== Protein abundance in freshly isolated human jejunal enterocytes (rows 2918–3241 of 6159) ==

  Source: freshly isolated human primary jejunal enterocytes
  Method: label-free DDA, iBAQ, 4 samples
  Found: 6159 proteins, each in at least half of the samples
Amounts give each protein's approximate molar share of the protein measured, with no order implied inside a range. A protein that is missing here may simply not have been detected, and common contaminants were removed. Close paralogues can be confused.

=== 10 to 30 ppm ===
  ABCC3 ATP-binding cassette sub-family C member 3
  ABO Histo-blood group ABO system transferase
  ACAD10 Acyl-CoA dehydrogenase family member 10
  ACBD4 Acyl-CoA-binding domain-containing protein 4
  ACTL6A Actin-like protein 6A
  ACTR10 Actin-related protein 10
  ADAM10 Disintegrin and metalloproteinase domain-containing protein 10
  ADGRG7 Adhesion G-protein coupled receptor G7
  ADI1 Acireductone dioxygenase
  ADRM1 Proteasomal ubiquitin receptor ADRM1
  ADSL Adenylosuccinate lyase
  AGL Glycogen debranching enzyme
  AHCYL2 Adenosylhomocysteinase 3
  AKR1B1 Aldo-keto reductase family 1 member B1
  ALCAM CD166 antigen
  ALDH3A1 Aldehyde dehydrogenase, dimeric NADP-preferring
  ALG9 Alpha-1,2-mannosyltransferase ALG9
  AMPD2 AMP deaminase 2
  ANK3 Ankyrin-3
  ANKFY1 Rabankyrin-5
  Ap3s1 AP-3 complex subunit sigma-1
  AP5S1 AP-5 complex subunit sigma-1
  APOD Apolipoprotein D
  ARHGAP17 Rho GTPase-activating protein 17
  ARL15 ADP-ribosylation factor-like protein 15
  ARMC10 Armadillo repeat-containing protein 10
  ASAP2 Arf-GAP with SH3 domain, ANK repeat and PH domain-containing protein 2
  ATG12 Ubiquitin-like protein ATG12
  ATP6AP2 Renin receptor
  ATPAF1 ATP synthase mitochondrial F1 complex assembly factor 1
  BABAM2 BRISC and BRCA1-A complex member 2
  BAIAP2L2 BAR/IMD domain-containing adapter protein 2-like 2
  BCCIP BRCA2 and CDKN1A-interacting protein
  BNIP1 Vesicle transport protein SEC20
  BRCC3 Lys-63-specific deubiquitinase BRCC36
  BTNL8 Butyrophilin-like protein 8
  C2CD2L Phospholipid transfer protein C2CD2L
  C7 Complement component C7
  Cbx1 Chromobox protein homolog 1
  CCDC51 Mitochondrial potassium channel
  CCZ1B/CCZ1 Vacuolar fusion protein CCZ1 homolog B
  CD2BP2 CD2 antigen cytoplasmic tail-binding protein 2
  CD3D T-cell surface glycoprotein CD3 delta chain
  CDC42BPA Serine/threonine-protein kinase MRCK alpha
  CDHR2 Cadherin-related family member 2
  Cdk5 Cyclin-dependent kinase 5
  CDKN1B Cyclin-dependent kinase inhibitor 1B
  CDKN2AIP CDKN2A-interacting protein
  CHD4 Chromodomain-helicase-DNA-binding protein 4
  CHMP4A Charged multivesicular body protein 4a
  CHMP7 Charged multivesicular body protein 7
  CLPTM1L Lipid scramblase CLPTM1L
  CNPY3 Protein canopy homolog 3
  COG2 Conserved oligomeric Golgi complex subunit 2
  COMMD4 COMM domain-containing protein 4
  COPS5 COP9 signalosome complex subunit 5
  CP Ceruloplasmin
  CPSF1 Cleavage and polyadenylation specificity factor subunit 1
  CRACD Capping protein-inhibiting regulator of actin dynamics
  CRELD2 Protein disulfide isomerase CRELD2
  CTNNBL1 Beta-catenin-like protein 1
  CWC15 Spliceosome-associated protein CWC15 homolog
  CYBC1 Cytochrome b-245 chaperone 1
  CYP4F12 Cytochrome P450 4F12
  DDO D-aspartate oxidase
  DENND4C DENN domain-containing protein 4C
  DHODH Dihydroorotate dehydrogenase (quinone), mitochondrial
  DHRS3 Short-chain dehydrogenase/reductase 3
  DQX1 ATP-dependent RNA helicase homolog DQX1
  DRG2 Developmentally-regulated GTP-binding protein 2
  ECSIT Evolutionarily conserved signaling intermediate in Toll pathway, mitochondrial
  EHD2 EH domain-containing protein 2
  EIF2B1 Translation initiation factor eIF2B subunit alpha
  EIF2B5 Translation initiation factor eIF2B subunit epsilon
  EIF3I Eukaryotic translation initiation factor 3 subunit I
  EIF4E3 Eukaryotic translation initiation factor 4E type 3
  EIF5B Eukaryotic translation initiation factor 5B
  Emc6 ER membrane protein complex subunit 6
  ENPP3 Ectonucleotide pyrophosphatase/phosphodiesterase family member 3
  EPS15 Epidermal growth factor receptor substrate 15
  ERMP1 Endoplasmic reticulum metallopeptidase 1
  EXOC7 Exocyst complex component 7
  EXOC8 Exocyst complex component 8
  FAM114A2 Protein FAM114A2
  FAM136A Protein FAM136A
  FAM177A1 Protein FAM177A1
  FAM210B Protein FAM210B, mitochondrial
  FBXO28 F-box only protein 28
  FLOT1 Flotillin-1
  FMO4 Dimethylaniline monooxygenase [N-oxide-forming] 4
  FNBP1L Formin-binding protein 1-like
  FUCA2 Plasma alpha-L-fucosidase
  FUT6 4-galactosyl-N-acetylglucosaminide 3-alpha-L-fucosyltransferase FUT6
  FXR2 RNA-binding protein FXR2
  GAPVD1 GTPase-activating protein and VPS9 domain-containing protein 1
  GATD1 Glutamine amidotransferase-like class 1 domain-containing protein 1
  GC Vitamin D-binding protein
  GET4 Golgi to ER traffic protein 4 homolog
  GMPS GMP synthase [glutamine-hydrolyzing]
  GOLM1 Golgi membrane protein 1
  GOLPH3 Golgi phosphoprotein 3
  GPRC5A Retinoic acid-induced protein 3
  GSKIP GSK3B-interacting protein
  GTF2I General transcription factor II-I
  HDAC1 Histone deacetylase 1
  HLA-DMB HLA class II histocompatibility antigen, DM beta chain
  HMGN5 High mobility group nucleosome-binding domain-containing protein 5
  HNMT Histamine N-methyltransferase
  HPGDS Hematopoietic prostaglandin D synthase
  HS1BP3 HCLS1-binding protein 3
  ICAM3 Intercellular adhesion molecule 3
  IFT25 Intraflagellar transport protein 25 homolog
  IGLC2/IGLC3/IGLC6 Immunoglobulin lambda constant 2
  JCHAIN Immunoglobulin J chain
  KIF2A Kinesin-like protein KIF2A
  KPNA4 Importin subunit alpha-3
  LDAH Lipid droplet-associated hydrolase
  LGMN Legumain
  LIPT2 Octanoyl-[acyl-carrier-protein]:protein N-octanoyltransferase LIPT2, mitochondrial
  LNPEP Leucyl-cystinyl aminopeptidase
  LYZ Lysozyme C
  MACROD1 ADP-ribose glycohydrolase MACROD1
  MAN1A1 Mannosyl-oligosaccharide 1,2-alpha-mannosidase IA
  MAP2K4 Dual specificity mitogen-activated protein kinase kinase 4
  MAX Protein max
  MBNL2 Muscleblind-like protein 2
  MCL1 Induced myeloid leukemia cell differentiation protein Mcl-1
  MCRIP2 MAPK regulated corepressor interacting protein 2
  MDP1 Magnesium-dependent phosphatase 1
  MFSD3 Major facilitator superfamily domain-containing protein 3
  MFSD5 Molybdate-anion transporter
  MGAT3 Beta-1,4-mannosyl-glycoprotein 4-beta-N-acetylglucosaminyltransferase
  MGLL Monoglyceride lipase
  MIA2 Melanoma inhibitory activity protein 2
  MOB4 MOB-like protein phocein
  MRI1 Methylthioribose-1-phosphate isomerase
  MRPL35 Large ribosomal subunit protein bL35m
  MRPL39 Large ribosomal subunit protein mL39
  MRPL47 Large ribosomal subunit protein uL29m
  MRPS16 Small ribosomal subunit protein bS16m
  MRPS18B Small ribosomal subunit protein mS40
  MTFR1L Mitochondrial fission regulator 1-like
  MTIF2 Translation initiation factor IF-2, mitochondrial
  MTIF3 Translation initiation factor IF-3, mitochondrial
  MTM1 Myotubularin
  MYD88 Myeloid differentiation primary response protein MyD88
  NAA80 N-alpha-acetyltransferase 80
  NAGK N-acetyl-D-glucosamine kinase
  NDUFAF5 Arginine-hydroxylase NDUFAF5, mitochondrial
  NENF Neudesin
  NFS1 Cysteine desulfurase
  NME6 Nucleoside diphosphate kinase 6
  NOP9 Nucleolar protein 9
  NPEPL1 Probable aminopeptidase NPEPL1
  NSDHL Sterol-4-alpha-carboxylate 3-dehydrogenase, decarboxylating
  NUCKS1 Nuclear ubiquitous casein and cyclin-dependent kinase substrate 1
  NUDC Nuclear migration protein nudC
  NUDT16L1 Tudor-interacting repair regulator protein
  Numbl Numb-like protein
  NUP205 Nuclear pore complex protein Nup205
  ORM1 Alpha-1-acid glycoprotein 1
  OXLD1 Oxidoreductase-like domain-containing protein 1
  OXNAD1 Oxidoreductase NAD-binding domain-containing protein 1
  PDE6D Retinal rod rhodopsin-sensitive cGMP 3',5'-cyclic phosphodiesterase subunit delta
  PDX1 Pancreas/duodenum homeobox protein 1
  PET100 Protein PET100 homolog, mitochondrial
  PEX3 Peroxisomal biogenesis factor 3
  PHKG2 Phosphorylase b kinase gamma catalytic chain, liver/testis isoform
  PHYHIPL Phytanoyl-CoA hydroxylase-interacting protein-like
  PIP4K2A Phosphatidylinositol 5-phosphate 4-kinase type-2 alpha
  PITPNB Phosphatidylinositol transfer protein beta isoform
  PLCG2 1-phosphatidylinositol 4,5-bisphosphate phosphodiesterase gamma-2
  PLEKHA7 Pleckstrin homology domain-containing family A member 7
  PLEKHF2 Pleckstrin homology domain-containing family F member 2
  PLPP6 Polyisoprenoid diphosphate/phosphate phosphohydrolase PLPP6
  PNN Pinin
  Polr2g DNA-directed RNA polymerase II subunit RPB7
  POLR2J3/POLR2J/POLR2J2 DNA-directed RNA polymerase II subunit RPB11-b2
  PPP1R12A Protein phosphatase 1 regulatory subunit 12A
  PPP2R5E Serine/threonine-protein phosphatase 2A 56 kDa regulatory subunit epsilon isoform
  PPP4R2 Serine/threonine-protein phosphatase 4 regulatory subunit 2
  PPP6R3 Serine/threonine-protein phosphatase 6 regulatory subunit 3
  PRKCA Protein kinase C alpha type
  PRMT5 Protein arginine N-methyltransferase 5
  PRPF38A Pre-mRNA-splicing factor 38A
  PRSS8 Prostasin
  PRUNE1 Exopolyphosphatase PRUNE1
  PSPH Phosphoserine phosphatase
  PTP4A2 Protein tyrosine phosphatase type IVA 2
  PTPMT1 Phosphatidylglycerophosphatase and protein-tyrosine phosphatase 1
  PTPRH Receptor-type tyrosine-protein phosphatase H
  PXDC1 PX domain-containing protein 1
  PYCR3 Pyrroline-5-carboxylate reductase 3
  RAB3GAP2 Rab3 GTPase-activating protein non-catalytic subunit
  RABGAP1L Rab GTPase-activating protein 1-like
  RAD21 Double-strand-break repair protein rad21 homolog
  RANBP3 Ran-binding protein 3
  RAP2C Ras-related protein Rap-2c
  RASAL3 RAS protein activator like-3
  RBM25 RNA-binding protein 25
  RBM3 RNA-binding protein 3
  RBMXL1 RNA binding motif protein, X-linked-like-1
  RCC2 Protein RCC2
  RCN2 Reticulocalbin-2
  RDH5 Retinol dehydrogenase 5
  REEP3 Receptor expression-enhancing protein 3
  RHEB GTP-binding protein Rheb
  RNASE1 Ribonuclease pancreatic
  SART3 Spliceosome associated factor 3, U4/U6 recycling protein
  SCFD2 Sec1 family domain-containing protein 2
  SCGN Secretagogin
  Scoc Short coiled-coil protein
  SEC63 Translocation protein SEC63 homolog
  SEPTIN6 Septin-6
  SERINC1 Serine incorporator 1
  SERPINB9 Serpin B9
  SFXN4 Sideroflexin-4
  SHTN1 Shootin-1
  SIDT2 SID1 transmembrane family member 2
  SIGIRR Single Ig IL-1-related receptor
  SIL1 Nucleotide exchange factor SIL1
  SLC11A2 Natural resistance-associated macrophage protein 2
  SLC16A1 Monocarboxylate transporter 1
  SLC25A44 Solute carrier family 25 member 44
  SLC27A3 Long-chain fatty acid transport protein 3
  SLC35A1 CMP-sialic acid transporter
  SLC41A3 Solute carrier family 41 member 3
  SLC44A4 Choline transporter-like protein 4
  SLC52A2 Solute carrier family 52, riboflavin transporter, member 2
  SLC5A4 Probable glucose sensor protein SLC5A4
  SMARCC2 SWI/SNF complex subunit SMARCC2
  SMC3 Structural maintenance of chromosomes protein 3
  SMPDL3B Acid sphingomyelinase-like phosphodiesterase 3b
  SNAP29 Synaptosomal-associated protein 29
  SNRNP70 U1 small nuclear ribonucleoprotein 70 kDa
  SNRPB2 U2 small nuclear ribonucleoprotein B''
  SNX5 Sorting nexin-5
  SP1 Transcription factor Sp1
  SRSF11 Serine/arginine-rich splicing factor 11
  SRXN1 Sulfiredoxin-1
  SUN2 SUN domain-containing protein 2
  SUPT16H FACT complex subunit SPT16
  SUSD2 Sushi domain-containing protein 2
  SZRD1 SUZ RNA-binding domain-containing
  TAOK3 Serine/threonine-protein kinase TAO3
  TIGAR Fructose-2,6-bisphosphatase TIGAR
  TIMM8B Mitochondrial import inner membrane translocase subunit Tim8 B
  TLCD1 TLC domain-containing protein 1
  TLCD4 TLC domain-containing protein 4
  TLR3 Toll-like receptor 3
  TMEM115 Transmembrane protein 115
  TMEM161B Transmembrane protein 161B
  TMEM223 Transmembrane protein 223
  TMEM236 Transmembrane protein 236
  Tmem50b Transmembrane protein 50B
  TMEM87B Transmembrane protein 87B
  TOM1L2 TOM1-like protein 2
  TOR1AIP1 Torsin-1A-interacting protein 1
  TOR2A Torsin-2A
  TP53RK EKC/KEOPS complex subunit TP53RK
  TPRN Taperin
  TRAPPC2/TRAPPC2B Trafficking protein particle complex subunit 2
  TRIAP1 TP53-regulated inhibitor of apoptosis 1
  TRIP10 Cdc42-interacting protein 4
  TSC22D4 TSC22 domain family protein 4
  TSNAX Translin-associated protein X
  TXNDC15 Thioredoxin domain-containing protein 15
  UAP1L1 UDP-N-acetylhexosamine pyrophosphorylase-like protein 1
  Ube2d1 Ubiquitin-conjugating enzyme E2 D1
  Ube2g1 Ubiquitin-conjugating enzyme E2 G1
  UBE2L6 Ubiquitin/ISG15-conjugating enzyme E2 L6
  UFC1 Ubiquitin-fold modifier-conjugating enzyme 1
  UNC5CL UNC5C-like protein
  UNC93B1 Protein unc-93 homolog B1
  UPP1 Uridine phosphorylase 1
  VARS2 Valine--tRNA ligase, mitochondrial
  VBP1 Prefoldin subunit 3
  VMA21 Vacuolar ATPase assembly integral membrane protein VMA21
  VPS18 Vacuolar protein sorting-associated protein 18 homolog
  VPS33B Vacuolar protein sorting-associated protein 33B
  VPS37B Vacuolar protein sorting-associated protein 37B
  VPS52 Vacuolar protein sorting-associated protein 52 homolog
  VTN Vitronectin
  WAS Actin nucleation-promoting factor WAS
  WBP11 WW domain-binding protein 11
  WDR5 WD repeat-containing protein 5
  XYLB Xylulose kinase
  Ythdf3 YTH domain-containing family protein 3
  ZC3HAV1 Zinc finger CCCH-type antiviral protein 1
  ZCCHC8 Zinc finger CCHC domain-containing protein 8
  ZFR Zinc finger RNA-binding protein

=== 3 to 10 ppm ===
  AGA N(4)-(beta-N-acetylglucosaminyl)-L-asparaginase
  ALG14 UDP-N-acetylglucosamine transferase subunit ALG14
  APOC2 Apolipoprotein C-II
  C11orf52 Uncharacterized protein C11orf52
  C11orf68 UPF0696 protein C11orf68
  COG7 Conserved oligomeric Golgi complex subunit 7
  CPD Carboxypeptidase D
  CTPS2 CTP synthase 2
  CYP4F11 Cytochrome P450 4F11
  Dcaf7 DDB1- and CUL4-associated factor 7
  DDHD2 Triacylglycerol hydrolase DDHD2
  DHX16 Pre-mRNA-splicing factor ATP-dependent RNA helicase DHX16
  DNAJB12 DnaJ homolog subfamily B member 12
  FLOT2 Flotillin-2
  FNDC3A Fibronectin type-III domain-containing protein 3A
  KIFC1 Kinesin-like protein KIFC1
  LDHC L-lactate dehydrogenase C chain
  MINDY1 Ubiquitin carboxyl-terminal hydrolase MINDY-1
  NELFB Negative elongation factor B
  PARVA Alpha-parvin
  PFDN4 Prefoldin subunit 4
  PQBP1 Polyglutamine-binding protein 1
  PTPN23 Tyrosine-protein phosphatase non-receptor type 23
  Rab3a Ras-related protein Rab-3A
  RIPK1 Receptor-interacting serine/threonine-protein kinase 1
  SCG2 Secretogranin-2
  SLC30A9 Proton-coupled zinc antiporter SLC30A9, mitochondrial
  STX4 Syntaxin-4
  TNPO3 Transportin-3
  TRAF4 TNF receptor-associated factor 4
  UBL4A Ubiquitin-like protein 4A
  Vps26b Vacuolar protein sorting-associated protein 26B
  WDR11 WD repeat-containing protein 11